== Znf22 (Zinc finger protein 22) in Rattus norvegicus [Q9ERU2] ==

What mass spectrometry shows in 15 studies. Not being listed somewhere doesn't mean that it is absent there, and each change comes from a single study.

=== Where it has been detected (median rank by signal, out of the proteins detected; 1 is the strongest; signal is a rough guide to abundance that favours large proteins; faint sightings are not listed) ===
ependymal cells — no. 720 of 1100 (1 study)
glomerulus — no. 2100 of 6200 (1 study)
thymus — no. 1700 of 3800 (1 study)
heart — no. 2400 of 6500 (2 studies, 2300 to 2500)
kidney tubules — no. 2700 of 5900 (1 study)
atrial cardiomyocytes — no. 2500 of 4400 (1 study)
INS-1E cells — no. 4000 of 10000 (1 study)
Sertoli cells — no. 2900 of 4400 (1 study)
NR8383 cells — no. 3700 of 6000 (1 study)
primitive heart tube — no. 4300 of 7100 (1 study)
heart primordium — no. 4600 of 7200 (1 study)
neurointermediate lobe of pituitary — no. 4600 of 6800 (1 study)

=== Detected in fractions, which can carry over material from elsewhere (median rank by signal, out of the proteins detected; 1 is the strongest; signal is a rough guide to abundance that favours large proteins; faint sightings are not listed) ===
spermatids, manchette — no. 170 of 1700 (1 study)
INS-1E cells, nucleus — no. 1300 of 9300 (1 study)

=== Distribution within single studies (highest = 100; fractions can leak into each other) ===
fractions of INS-1E cells: nucleus 100, whole 16, membranes 5

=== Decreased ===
1 day of differentiation vs undifferentiated myoblasts — membrane-enriched fraction of rat L6 myoblast cell line differentiated into myotubes — 1.3-fold (n=3)
3 days of differentiation vs undifferentiated myoblasts — membrane-enriched fraction of rat L6 myoblast cell line differentiated into myotubes — 1.9-fold (n=3)
7-day myotubes vs undifferentiated myoblasts — membrane-enriched fraction of rat L6 myoblast cell line differentiated into myotubes — 1.7-fold (n=3)
morphine (10 mg/kg daily, 10 days) vs saline control — liver microsomal fraction of adult male Wistar rats — 2.7-fold (n=3)

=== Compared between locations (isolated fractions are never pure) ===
defect callus with scaffold vs contralateral bone, diabetic rats, 21 days — femoral bone tissue of rats — 2.3-fold higher (n=4)
membrane fraction vs total lysate — Rattus norvegicus INS-1E cells — 3.6-fold lower (n=3)
nucleus vs total lysate — Rattus norvegicus INS-1E cells — 5.9-fold higher (n=3)